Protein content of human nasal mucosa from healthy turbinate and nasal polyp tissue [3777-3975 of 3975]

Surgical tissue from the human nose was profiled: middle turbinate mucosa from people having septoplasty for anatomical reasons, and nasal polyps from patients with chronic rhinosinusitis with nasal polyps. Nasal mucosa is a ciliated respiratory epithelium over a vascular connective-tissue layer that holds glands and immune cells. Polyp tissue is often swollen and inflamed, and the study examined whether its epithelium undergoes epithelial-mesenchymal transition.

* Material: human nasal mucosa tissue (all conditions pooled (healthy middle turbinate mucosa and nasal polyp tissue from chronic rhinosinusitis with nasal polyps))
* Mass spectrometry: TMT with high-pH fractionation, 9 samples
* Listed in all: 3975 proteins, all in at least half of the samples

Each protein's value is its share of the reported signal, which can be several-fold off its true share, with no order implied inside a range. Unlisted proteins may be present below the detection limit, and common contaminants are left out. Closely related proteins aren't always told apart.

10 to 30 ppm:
{"gene": "AASDHPPT", "protein name": "L-aminoadipate-semialdehyde dehydrogenase-phosphopantetheinyl transferase"}
{"gene": "ABI2", "protein name": "Abl interactor 2"}
{"gene": "ACSL4", "protein name": "Long-chain-fatty-acid--CoA ligase 4"}
{"gene": "ACSL5", "protein name": "Long-chain-fatty-acid--CoA ligase 5"}
{"gene": "AGO2", "protein name": "Protein argonaute-2"}
{"gene": "AGPS", "protein name": "Alkyldihydroxyacetonephosphate synthase, peroxisomal"}
{"gene": "AKAP8", "protein name": "A-kinase anchor protein 8"}
{"gene": "AKR1C1", "protein name": "Aldo-keto reductase family 1 member C1"}
{"gene": "ALG3", "protein name": "Dol-P-Man:Man(5)GlcNAc(2)-PP-Dol alpha-1,3-mannosyltransferase"}
{"gene": "ANKRD27", "protein name": "Ankyrin repeat domain-containing protein 27"}
{"gene": "ANKRD44", "protein name": "Serine/threonine-protein phosphatase 6 regulatory ankyrin repeat subunit B"}
{"gene": "ANP32E", "protein name": "Acidic leucine-rich nuclear phosphoprotein 32 family member E"}
{"gene": "AP1S3", "protein name": "AP-1 complex subunit sigma-3"}
{"gene": "APIP", "protein name": "Methylthioribulose-1-phosphate dehydratase"}
{"gene": "AQR", "protein name": "RNA helicase aquarius"}
{"gene": "ARFRP1", "protein name": "ADP-ribosylation factor-related protein 1"}
{"gene": "ARHGAP10", "protein name": "Rho GTPase-activating protein 10"}
{"gene": "ARPC5L", "protein name": "Actin-related protein 2/3 complex subunit 5-like protein"}
{"gene": "ATG7", "protein name": "Ubiquitin-like modifier-activating enzyme ATG7"}
{"gene": "ATP7A", "protein name": "Copper-transporting ATPase 1"}
{"gene": "ATPAF2", "protein name": "ATP synthase mitochondrial F1 complex assembly factor 2"}
{"gene": "AZU1", "protein name": "Azurocidin"}
{"gene": "CADPS", "protein name": "Calcium-dependent secretion activator 1"}
{"gene": "CARS2", "protein name": "Probable cysteine--tRNA ligase, mitochondrial"}
{"gene": "CD276", "protein name": "CD276 antigen"}
{"gene": "CD82", "protein name": "CD82 antigen"}
{"gene": "CDC42BPA", "protein name": "Serine/threonine-protein kinase MRCK alpha"}
{"gene": "CDK17", "protein name": "Cyclin-dependent kinase 17"}
{"gene": "CLIC2", "protein name": "Chloride intracellular channel protein 2"}
{"gene": "CLN5", "protein name": "Bis(monoacylglycero)phosphate synthase CLN5"}
{"gene": "COL17A1", "protein name": "Collagen alpha-1(XVII) chain"}
{"gene": "COMMD9", "protein name": "COMM domain-containing protein 9"}
{"gene": "COPS7A", "protein name": "COP9 signalosome complex subunit 7a"}
{"gene": "CPE", "protein name": "Carboxypeptidase E"}
{"gene": "CPOX", "protein name": "Oxygen-dependent coproporphyrinogen-III oxidase, mitochondrial"}
{"gene": "CTBP2", "protein name": "C-terminal-binding protein 2"}
{"gene": "CUTA", "protein name": "Protein CutA"}
{"gene": "CYB561", "protein name": "Transmembrane ascorbate-dependent reductase CYB561"}
{"gene": "CYP1B1", "protein name": "Cytochrome P450 1B1"}
{"gene": "DAPK3", "protein name": "Death-associated protein kinase 3"}
{"gene": "DAXX", "protein name": "Death domain-associated protein 6"}
{"gene": "DCAF7", "protein name": "DDB1- and CUL4-associated factor 7"}
{"gene": "DCTN5", "protein name": "Dynactin subunit 5"}
{"gene": "DEPTOR", "protein name": "DEP domain-containing mTOR-interacting protein"}
{"gene": "DERL2", "protein name": "Derlin-2"}
{"gene": "DHCR7", "protein name": "7-dehydrocholesterol reductase"}
{"gene": "DHODH", "protein name": "Dihydroorotate dehydrogenase (quinone), mitochondrial"}
{"gene": "DHX8", "protein name": "ATP-dependent RNA helicase DHX8"}
{"gene": "DLGAP4", "protein name": "Disks large-associated protein 4"}
{"gene": "DOK2", "protein name": "Docking protein 2"}
{"gene": "DYNC2H1", "protein name": "Cytoplasmic dynein 2 heavy chain 1"}
{"gene": "EIPR1", "protein name": "EARP and GARP complex-interacting protein 1"}
{"gene": "EMC4", "protein name": "ER membrane protein complex subunit 4"}
{"gene": "ENGASE", "protein name": "Cytosolic endo-beta-N-acetylglucosaminidase"}
{"gene": "ENTPD5", "protein name": "Nucleoside diphosphate phosphatase ENTPD5"}
{"gene": "ERC1", "protein name": "ELKS/Rab6-interacting/CAST family member 1"}
{"gene": "ERN2", "protein name": "Serine/threonine-protein kinase/endoribonuclease IRE2"}
{"gene": "F10", "protein name": "Coagulation factor X"}
{"gene": "FKBP11", "protein name": "Peptidyl-prolyl cis-trans isomerase FKBP11"}
{"gene": "FMNL2", "protein name": "Formin-like protein 2"}
{"gene": "FOLH1", "protein name": "Glutamate carboxypeptidase 2"}
{"gene": "FUCA2", "protein name": "Plasma alpha-L-fucosidase"}
{"gene": "FUT5", "protein name": "4-galactosyl-N-acetylglucosaminide 3-alpha-L-fucosyltransferase FUT5"}
{"gene": "GALC", "protein name": "Galactocerebrosidase"}
{"gene": "GCLM", "protein name": "Glutamate--cysteine ligase regulatory subunit"}
{"gene": "GDE1", "protein name": "Glycerophosphodiester phosphodiesterase 1"}
{"gene": "GHITM", "protein name": "Growth hormone-inducible transmembrane protein"}
{"gene": "GNG10", "protein name": "Guanine nucleotide-binding protein G(I)/G(S)/G(O) subunit gamma-10"}
{"gene": "GTF2E2", "protein name": "Transcription initiation factor IIE subunit beta"}
{"gene": "GYG1", "protein name": "Glycogenin-1"}
{"gene": "HDDC2", "protein name": "5'-deoxynucleotidase HDDC2"}
{"gene": "HERC4", "protein name": "Probable E3 ubiquitin-protein ligase HERC4"}
{"gene": "HMBS", "protein name": "Porphobilinogen deaminase"}
{"gene": "HOOK3", "protein name": "Protein Hook homolog 3"}
{"gene": "HPS3", "protein name": "BLOC-2 complex member HPS3"}
{"gene": "IGBP1", "protein name": "Immunoglobulin-binding protein 1"}
{"gene": "IMPACT", "protein name": "Protein IMPACT"}
{"gene": "ISG20", "protein name": "Interferon-stimulated gene 20 kDa protein"}
{"gene": "ITSN2", "protein name": "Intersectin-2"}
{"gene": "KDM1A", "protein name": "Lysine-specific histone demethylase 1A"}
{"gene": "KPNA4", "protein name": "Importin subunit alpha-3"}
{"gene": "KRAS", "protein name": "GTPase KRas"}
{"gene": "LACTB2", "protein name": "Endoribonuclease LACTB2"}
{"gene": "LAMTOR5", "protein name": "Ragulator complex protein LAMTOR5"}
{"gene": "LCK", "protein name": "Tyrosine-protein kinase Lck"}
{"gene": "LLGL2", "protein name": "LLGL scribble cell polarity complex component 2"}
{"gene": "LPCAT2", "protein name": "Lysophosphatidylcholine acyltransferase 2"}
{"gene": "LUC7L", "protein name": "Putative RNA-binding protein Luc7-like 1"}
{"gene": "MAPRE3", "protein name": "Microtubule-associated protein RP/EB family member 3"}
{"gene": "MCM5", "protein name": "DNA replication licensing factor MCM5"}
{"gene": "MFAP4", "protein name": "Microfibril-associated glycoprotein 4"}
{"gene": "MGLL", "protein name": "Monoglyceride lipase"}
{"gene": "MIA", "protein name": "Melanoma-derived growth regulatory protein"}
{"gene": "MME", "protein name": "Neprilysin"}
{"gene": "MMP7", "protein name": "Matrilysin"}
{"gene": "MORF4L1", "protein name": "Mortality factor 4-like protein 1"}
{"gene": "MRPL4", "protein name": "Large ribosomal subunit protein uL4m"}
{"gene": "MRPL50", "protein name": "Large ribosomal subunit protein mL50"}
{"gene": "MTHFD1L", "protein name": "Monofunctional C1-tetrahydrofolate synthase, mitochondrial"}
{"gene": "MYCBP", "protein name": "c-Myc-binding protein"}
{"gene": "NAALAD2", "protein name": "N-acetylated-alpha-linked acidic dipeptidase 2"}
{"gene": "NCALD", "protein name": "Neurocalcin-delta"}
{"gene": "NDRG1", "protein name": "Protein NDRG1"}
{"gene": "NDUFA11", "protein name": "NADH dehydrogenase [ubiquinone] 1 alpha subcomplex subunit 11"}
{"gene": "NDUFB7", "protein name": "NADH dehydrogenase [ubiquinone] 1 beta subcomplex subunit 7"}
{"gene": "NDUFC2", "protein name": "NADH dehydrogenase [ubiquinone] 1 subunit C2"}
{"gene": "NEK7", "protein name": "Serine/threonine-protein kinase Nek7"}
{"gene": "NELFA", "protein name": "Negative elongation factor A"}
{"gene": "NRP2", "protein name": "Neuropilin-2"}
{"gene": "NUP155", "protein name": "Nuclear pore complex protein Nup155"}
{"gene": "NUP58", "protein name": "Nucleoporin p58/p45"}
{"gene": "NXN", "protein name": "Nucleoredoxin"}
{"gene": "OARD1", "protein name": "ADP-ribose glycohydrolase OARD1"}
{"gene": "OSGEP", "protein name": "tRNA N6-adenosine threonylcarbamoyltransferase"}
{"gene": "PCM1", "protein name": "Pericentriolar material 1 protein"}
{"gene": "PHC2", "protein name": "Polyhomeotic-like protein 2"}
{"gene": "PIKFYVE", "protein name": "1-phosphatidylinositol 3-phosphate 5-kinase"}
{"gene": "PITPNC1", "protein name": "Cytoplasmic phosphatidylinositol transfer protein 1"}
{"gene": "PLA2G4A", "protein name": "Cytosolic phospholipase A2"}
{"gene": "PLCB2", "protein name": "1-phosphatidylinositol 4,5-bisphosphate phosphodiesterase beta-2"}
{"gene": "PNPO", "protein name": "Pyridoxine-5'-phosphate oxidase"}
{"gene": "PNPT1", "protein name": "Polyribonucleotide nucleotidyltransferase 1, mitochondrial"}
{"gene": "POLR2G", "protein name": "DNA-directed RNA polymerase II subunit RPB7"}
{"gene": "PPME1", "protein name": "Protein phosphatase methylesterase 1"}
{"gene": "PPP2R2D", "protein name": "Serine/threonine-protein phosphatase 2A 55 kDa regulatory subunit B delta isoform"}
{"gene": "PPP2R5D", "protein name": "Serine/threonine-protein phosphatase 2A 56 kDa regulatory subunit delta isoform"}
{"gene": "PRPF38B", "protein name": "Pre-mRNA-splicing factor 38B"}
{"gene": "PTPRS", "protein name": "Receptor-type tyrosine-protein phosphatase S"}
{"gene": "PURB", "protein name": "Transcriptional regulator protein Pur-beta"}
{"gene": "PXN", "protein name": "Paxillin"}
{"gene": "PYCR1", "protein name": "Pyrroline-5-carboxylate reductase 1, mitochondrial"}
{"gene": "QPRT", "protein name": "Nicotinate-nucleotide pyrophosphorylase [carboxylating]"}
{"gene": "RAB2B", "protein name": "Ras-related protein Rab-2B"}
{"gene": "RABL2A", "protein name": "Rab-like protein 2A"}
{"gene": "RBM27", "protein name": "RNA-binding protein 27"}
{"gene": "RBM34", "protein name": "RNA-binding protein 34"}
{"gene": "RHOC", "protein name": "Rho-related GTP-binding protein RhoC"}
{"gene": "RMC1", "protein name": "Regulator of MON1-CCZ1 complex"}
{"gene": "RNASET2", "protein name": "Ribonuclease T2"}
{"gene": "RPAP3", "protein name": "RNA polymerase II-associated protein 3"}
{"gene": "RPL7L1", "protein name": "Ribosomal protein uL30-like"}
{"gene": "RUFY3", "protein name": "Protein RUFY3"}
{"gene": "RWDD4", "protein name": "RWD domain-containing protein 4"}
{"gene": "S100A16", "protein name": "Protein S100-A16"}
{"gene": "SELENOF", "protein name": "Selenoprotein F"}
{"gene": "SETMAR", "protein name": "Histone-lysine N-methyltransferase SETMAR"}
{"gene": "SLC25A19", "protein name": "Mitochondrial thiamine pyrophosphate carrier"}
{"gene": "SMARCA1", "protein name": "SWI/SNF-related matrix-associated actin-dependent regulator of chromatin subfamily A member 1"}
{"gene": "SRPX2", "protein name": "Sushi repeat-containing protein SRPX2"}
{"gene": "ST3GAL1", "protein name": "CMP-N-acetylneuraminate-beta-galactosamide-alpha-2,3-sialyltransferase 1"}
{"gene": "STAT5B", "protein name": "Signal transducer and activator of transcription 5B"}
{"gene": "STAU1", "protein name": "Double-stranded RNA-binding protein Staufen homolog 1"}
{"gene": "STX6", "protein name": "Syntaxin-6"}
{"gene": "SUGP2", "protein name": "SURP and G-patch domain-containing protein 2"}
{"gene": "SUGT1", "protein name": "Protein SGT1 homolog"}
{"gene": "TDP2", "protein name": "Tyrosyl-DNA phosphodiesterase 2"}
{"gene": "TIMP1", "protein name": "Metalloproteinase inhibitor 1"}
{"gene": "TM9SF1", "protein name": "Transmembrane 9 superfamily member 1"}
{"gene": "TMUB1", "protein name": "Transmembrane and ubiquitin-like domain-containing protein 1"}
{"gene": "TNS3", "protein name": "Tensin-3"}
{"gene": "TOR3A", "protein name": "Torsin-3A"}
{"gene": "TPCN1", "protein name": "Two pore channel protein 1"}
{"gene": "TRAPPC2", "protein name": "Trafficking protein particle complex subunit 2"}
{"gene": "TSNAX", "protein name": "Translin-associated protein X"}
{"gene": "TSPAN31", "protein name": "Tetraspanin-31"}
{"gene": "TUBB2A", "protein name": "Tubulin beta-2A chain"}
{"gene": "TUBG1", "protein name": "Tubulin gamma-1 chain"}
{"gene": "TXNIP", "protein name": "Thioredoxin-interacting protein"}
{"gene": "VPS18", "protein name": "Vacuolar protein sorting-associated protein 18 homolog"}
{"gene": "VPS25", "protein name": "Vacuolar protein-sorting-associated protein 25"}
{"gene": "VRK1", "protein name": "Serine/threonine-protein kinase VRK1"}
{"gene": "YLPM1", "protein name": "YLP motif-containing protein 1"}

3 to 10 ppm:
{"gene": "ARHGEF17", "description": "Rho guanine nucleotide exchange factor 17"}
{"gene": "ARIH1", "description": "E3 ubiquitin-protein ligase ARIH1"}
{"gene": "ATP5F1D", "description": "ATP synthase F(1) complex subunit delta, mitochondrial"}
{"gene": "ATP6V0A1", "description": "V-type proton ATPase 116 kDa subunit a 1"}
{"gene": "C8G", "description": "Complement component C8 gamma chain"}
{"gene": "CDS2", "description": "Phosphatidate cytidylyltransferase 2"}
{"gene": "DYNLL1", "description": "Dynein light chain 1, cytoplasmic"}
{"gene": "EXD2", "description": "Exonuclease 3'-5' domain-containing protein 2"}
{"gene": "FAHD1", "description": "Oxaloacetate tautomerase FAHD1, mitochondrial"}
{"gene": "GSTM4", "description": "Glutathione S-transferase Mu 4"}
{"gene": "IMP3", "description": "U3 small nucleolar ribonucleoprotein protein IMP3"}
{"gene": "ITGB7", "description": "Integrin beta-7"}
{"gene": "JAGN1", "description": "Protein jagunal homolog 1"}
{"gene": "KANK4", "description": "KN motif and ankyrin repeat domain-containing protein 4"}
{"gene": "MTIF2", "description": "Translation initiation factor IF-2, mitochondrial"}
{"gene": "NPTN", "description": "Neuroplastin"}
{"gene": "NRM", "description": "Nurim"}
{"gene": "PDE6D", "description": "Retinal rod rhodopsin-sensitive cGMP 3',5'-cyclic phosphodiesterase subunit delta"}
{"gene": "PIK3R1", "description": "Phosphatidylinositol 3-kinase regulatory subunit alpha"}
{"gene": "PRAF2", "description": "PRA1 family protein 2"}
{"gene": "PRPS1", "description": "Ribose-phosphate pyrophosphokinase 1"}
{"gene": "RELA", "description": "Transcription factor p65"}
{"gene": "RGS14", "description": "Regulator of G-protein signaling 14"}
{"gene": "SIAE", "description": "Sialate O-acetylesterase"}
{"gene": "TAB1", "description": "TGF-beta-activated kinase 1 and MAP3K7-binding protein 1"}
{"gene": "TMEM165", "description": "Putative divalent cation/proton antiporter TMEM165"}
{"gene": "TP53RK", "description": "EKC/KEOPS complex subunit TP53RK"}